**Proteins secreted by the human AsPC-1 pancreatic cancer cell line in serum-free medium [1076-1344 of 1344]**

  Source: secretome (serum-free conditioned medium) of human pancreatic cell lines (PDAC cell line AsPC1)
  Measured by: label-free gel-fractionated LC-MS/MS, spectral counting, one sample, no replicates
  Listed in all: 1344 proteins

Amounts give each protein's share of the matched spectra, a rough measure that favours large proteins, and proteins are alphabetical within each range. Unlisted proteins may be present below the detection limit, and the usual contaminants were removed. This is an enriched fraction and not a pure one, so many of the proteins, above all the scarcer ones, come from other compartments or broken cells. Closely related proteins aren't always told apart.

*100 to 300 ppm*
  DCTD
  FSIP2
  FSTL1  known location: secreted
  IST1  known location: cytoplasmic vesicle and cytoplasm
  LCP1  known location: cytoplasm and cytoskeleton
  NIT2  known location: cytoplasm
  POFUT1  known location: endoplasmic reticulum
  PPP2R2A/PPP2R2B/PPP2R2D
  PRMT1/PRMT8  known location: nucleus and nucleoplasm

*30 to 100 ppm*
  ACAT2  known location: cytoplasm and cytosol
  ACOT1/ACOT2  known location: cytoplasm and cytosol
  ACTL6A/ACTL6B  known location: nucleus
  ACVR1B  known location: cell membrane
  ADAM17  known location: cell membrane
  ADSL
  AKR1C2  known location: cytoplasm and cytosol
  ALDH16A1
  ANGPTL2/ANGPTL6  known location: secreted
  ANP32E  known location: cytoplasm and nucleus
  ANXA13  known location: apical cell membrane and cell membrane
  ANXA7
  ANXA8
  AP1M1  known location: Golgi and cytoplasmic vesicle
  AP2A1  known location: cell membrane and membrane
  APMAP  known location: membrane
  APRT  known location: cytoplasm
  ARG1  known location: cytoplasm and cytoplasmic granule
  ASPH  known location: endoplasmic reticulum and sarcoplasmic reticulum membrane
  B4GALT4  known location: Golgi and secreted
  BAG2
  BAMBI  known location: membrane
  BCCIP  known location: nucleus and cytoplasm
  BHMT/BHMT2  known location: cytoplasm and cytosol
  BID  known location: cytoplasm and mitochondrion
  BRCC3  known location: nucleus and cytoplasm
  BZW1
  BZW2  known location: cytoplasm
  CA11  known location: secreted
  CA9  known location: nucleus and nucleolus
  CAD  known location: cytoplasm and nucleus
  CASP3  known location: cytoplasm
  CBR3  known location: cytoplasm
  CD276  known location: membrane
  CDC37  known location: cytoplasm
  CDH13  known location: cell membrane and cytoplasm
  CDH5  known location: cell junction and adherens junction
  CHMP1A  known location: cytoplasm and endosome membrane
  CHMP1B  known location: cytoplasm and cytosol
  CHMP4A  known location: cytoplasmic vesicle membrane and late endosome membrane
  CHST15  known location: Golgi
  CLN5  known location: lysosome and membrane
  CNTN1  known location: cell membrane
  CNTNAP3/CNTNAP3B  known location: cell membrane and secreted
  COL12A1  known location: secreted and extracellular space
  COPS2  known location: cytoplasm and nucleus
  COPS4  known location: cytoplasm and nucleus
  COX6B1  known location: mitochondrion
  CPD  known location: cell membrane
  CRABP2  known location: cytoplasm and endoplasmic reticulum
  CREG2  known location: secreted
  CROCC  known location: cytoplasm and cytoskeleton
  CTNNA1/CTNNA3  known location: cytoplasm and cytoskeleton
  CUL1
  CXCL1/CXCL2  known location: secreted
  CYB5R2
  CYFIP2  known location: cytoplasm and nucleus
  CZIB
  DEFB1  known location: secreted and membrane
  DHX15  known location: nucleus and nucleolus
  DIP2B  known location: cell projection and dendrite
  DNAJC13  known location: early endosome and early endosome membrane
  DSP  known location: cell junction and desmosome
  DUT  known location: nucleus and mitochondrion
  DYNC1I2  known location: cytoplasm and cytoskeleton
  DYNLRB1/DYNLRB2  known location: cytoplasm and cytoskeleton
  EFHD2/EFHD1  known location: membrane raft
  EIF2B1  known location: cytoplasm and cytosol
  EIF3E  known location: cytoplasm and nucleus
  EIF3G  known location: cytoplasm and nucleus
  EIF3J  known location: cytoplasm
  EIF3M  known location: cytoplasm
  EIF4A2
  EIF4A3  known location: nucleus and cytoplasm
  EIF5  known location: cytoplasm
  EIF5B  known location: cytoplasm
  ELOB  known location: nucleus
  EMILIN1  known location: secreted and extracellular space
  ENSA/ARPP19  known location: cytoplasm
  EPHB4  known location: cell membrane
  ERP44  known location: endoplasmic reticulum
  FABP4  known location: cytoplasm and nucleus
  FAM107B
  FAM20B  known location: Golgi
  FAP  known location: cell surface and cell membrane
  FGFBP3  known location: secreted
  FLII  known location: nucleus and cytoplasm
  FNDC1  known location: secreted
  FTL  known location: cytoplasmic vesicle and autophagosome
  GALM  known location: cytoplasm
  GAS6  known location: secreted
  GAST  known location: secreted
  GBP4/GBP7  known location: Golgi and cytoplasm
  GFPT1/GFPT2
  GIMAP4/GIMAP6  known location: cytoplasm and cytosol
  GLRX3  known location: cytoplasm and cytosol
  GMFB
  GMPR2
  GNAI2/GNAT1/GNAT2/…  known location: cytoplasm and cytoskeleton
  GNB2  known location: cytoplasm and perinuclear region
  GNG12  known location: cell membrane
  GPS1  known location: cytoplasm and nucleus
  GSKIP  known location: cytoplasm and nucleus
  GSPT1/GSPT2
  GSTA2  known location: cytoplasm
  H2AC6/H2AC25/H2AC4/…  known location: nucleus and chromosome
  HABP2  known location: secreted
  HDHD2
  HEBP1  known location: cytoplasm
  HK1/HKDC1  known location: mitochondrion and cytoplasm
  HLA-B  known location: cell membrane and endoplasmic reticulum
  HMGB3  known location: nucleus and chromosome
  HMGN1  known location: nucleus and cytoplasm
  HNMT  known location: cytoplasm
  HNRNPUL1  known location: nucleus
  HPCAL1/HPCA  known location: membrane
  HRG  known location: secreted
  IDI1/IDI2  known location: peroxisome
  IFI30  known location: secreted and lysosome
  IFT25  known location: cell projection and cilium
  IGSF1  known location: membrane and secreted
  IL1RAP  known location: cell membrane and secreted
  ITM2B  known location: Golgi and cell membrane
  JPT1  known location: nucleus and cytoplasm
  KARS1  known location: cytoplasm and cytosol
  KHDRBS1/KHDRBS2  known location: nucleus and cytoplasm
  KITLG  known location: cell membrane and cytoplasm
  LARS1  known location: cytoplasm
  LIF  known location: secreted
  LMNB2  known location: nucleus
  LSM2  known location: nucleus
  LSM8  known location: nucleus
  LTBP3  known location: secreted and extracellular space
  MAN2B2  known location: secreted
  MARCKSL1  known location: cytoplasm and cytoskeleton
  MCM2  known location: nucleus and chromosome
  MEAK7  known location: membrane and cytoplasm
  MOB1A/MOB1B
  MTDH  known location: endoplasmic reticulum and nucleus
  MYO1C  known location: cytoplasm and nucleus
  MYO1D  known location: cytoplasm and perikaryon
  NAA15  known location: cytoplasm and nucleus
  NCKAP1  known location: cell membrane and cell projection
  NHERF1  known location: cytoplasm and apical cell membrane
  NT5E  known location: cell membrane
  NUDT3  known location: cytoplasm and nucleus
  NUDT9  known location: mitochondrion
  OSBP  known location: cytoplasm and cytosol
  OSMR  known location: membrane
  PACSIN2  known location: cytoplasm and cytoskeleton
  PDAP1
  PFDN6
  PFKL  known location: cytoplasm
  PFN2  known location: cytoplasm and cytoskeleton
  PHF5A  known location: nucleus
  PKDCC  known location: secreted and Golgi
  PLAC8
  PLCG1  known location: cell projection and lamellipodium
  PLS1  known location: cytoplasm and cell projection
  PLSCR1  known location: cell membrane and nucleus
  PLXDC2  known location: membrane
  PNPO
  POLR2H  known location: nucleus and nucleolus
  POTEE/POTEF/POTEI/…
  PPA2  known location: mitochondrion
  PPP1CA  known location: cytoplasm and nucleus
  PPP1CB  known location: cytoplasm and nucleus
  PPP1R14B  known location: cytoplasm
  PPP5C  known location: nucleus and cytoplasm
  PRCP  known location: lysosome
  PRDX4  known location: cytoplasm and endoplasmic reticulum
  PSMD11  known location: nucleus and cytoplasm
  PSMD12
  PSMD8
  PSME3  known location: nucleus and cytoplasm
  PTHLH  known location: secreted and cytoplasm
  PTK7  known location: membrane and cell junction
  PTPRJ  known location: cell membrane and cell projection
  PUDP
  PUF60  known location: nucleus
  PYCR3  known location: cytoplasm
  PYGL  known location: cytoplasm and cytosol
  PYM1  known location: cytoplasm and nucleus
  QPRT
  RAB8A  known location: cell membrane and Golgi
  RAD23B  known location: nucleus and cytoplasm
  RAP2B/RAP2A  known location: recycling endosome membrane
  RARRES2  known location: secreted
  RBKS  known location: cytoplasm and nucleus
  RCN3  known location: endoplasmic reticulum
  REXO2  known location: mitochondrion and cytoplasm
  RHOG  known location: cell membrane
  ROCK1  known location: cytoplasm and cytoskeleton
  RPE/RPEL1
  RPL10/RPL10L  known location: cytoplasm
  RPL11  known location: nucleus and nucleolus
  RPL22/RPL22L1  known location: cytoplasm
  RPL23  known location: cytoplasm
  RPL27A  known location: cytoplasm
  RPL28  known location: cytoplasm
  RPL31  known location: cytoplasm
  RPL35A  known location: cytoplasm
  RPL7  known location: cytoplasm
  RPS15A  known location: cytoplasm and nucleus
  RPS19  known location: cytoplasm and nucleus
  RPS20  known location: cytoplasm
  RPS21  known location: cytoplasm and cytosol
  RPS23  known location: cytoplasm and cytosol
  RPS28  known location: cytoplasm and cytosol
  RPS5  known location: cytoplasm and nucleus
  RRAS  known location: cell membrane
  S100P  known location: nucleus and cytoplasm
  SCP2  known location: peroxisome and cytoplasm
  SEC23B  known location: cytoplasmic vesicle and copii-coated vesicle membrane
  SERPING1  known location: secreted
  SF3B1  known location: nucleus
  SF3B2  known location: nucleus
  SF3B4  known location: nucleus
  SHMT2  known location: mitochondrion and cytoplasm
  SLC39A10  known location: cell membrane and apical cell membrane
  SMAP
  SNRPD1  known location: cytoplasm and cytosol
  SNRPF  known location: cytoplasm and cytosol
  SNX3  known location: early endosome and cytoplasmic vesicle
  SPTBN2  known location: cytoplasm and cytoskeleton
  SRP9  known location: cytoplasm
  SRSF1  known location: cytoplasm and nucleus
  SSU72  known location: nucleus and cytoplasm
  STC2  known location: secreted
  STOM  known location: cell membrane and cytoplasm
  TFF1  known location: secreted
  TG  known location: secreted
  TKFC
  TNFRSF1A  known location: cell membrane and Golgi
  TNFRSF1B  known location: cell membrane and secreted
  TOLLIP  known location: cytoplasm and endosome
  TPK1
  TPM2  known location: cytoplasm and cytoskeleton
  TRIM28  known location: nucleus
  TSNAX  known location: cytoplasm and perinuclear region
  TSPAN14  known location: cell membrane
  TSPAN6  known location: membrane
  TUBA4A  known location: cytoplasm and cytoskeleton
  TXNDC12  known location: endoplasmic reticulum
  TXNL1  known location: cytoplasm and nucleus
  UBE2H
  UBL4A  known location: cytoplasm and cytosol
  UBP1/TFCP2  known location: nucleus
  UROD  known location: cytoplasm and cytosol
  USP14  known location: cytoplasm and cell membrane
  USP5/USP13  known location: cytoplasm and stress granule
  UXS1  known location: Golgi
  VAMP3/VAMP2/VAMP1  known location: early endosome membrane and recycling endosome membrane
  VAPA  known location: endoplasmic reticulum and cell membrane
  VASP  known location: cytoplasm and cytoskeleton
  VBP1  known location: cytoplasm and nucleus
  VCAM1  known location: cell membrane and secreted
  VPS4B/FIGNL1  known location: late endosome membrane
  XPNPEP1  known location: cytoplasm and cytosol
  YKT6  known location: cytoplasm and cytosol